## trm10 (tRNA (guanine(9)-N1)-methyltransferase) in Schizosaccharomyces pombe

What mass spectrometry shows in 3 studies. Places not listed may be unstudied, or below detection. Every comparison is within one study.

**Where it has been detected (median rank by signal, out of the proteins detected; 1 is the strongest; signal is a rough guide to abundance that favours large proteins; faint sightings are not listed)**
cultured cells [no. 1500 of 2400 (3 studies, 640 to 1800)]

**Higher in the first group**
fission yeast p41-nmt1:slp1 cells grown in EMM | thiamine (3 h, slp1 repression) vs no thiamine (3 h) | 2.3-fold (n=4)
fission yeast p41-nmt1:slp1 cells grown in EMM | thiamine (4 h, slp1 repression) vs 0 h | 2.7-fold (n=4)
fission yeast p41-nmt1:slp1 cells grown in EMM | thiamine (5 h, slp1 repression) vs 0 h | 1.8-fold (n=4)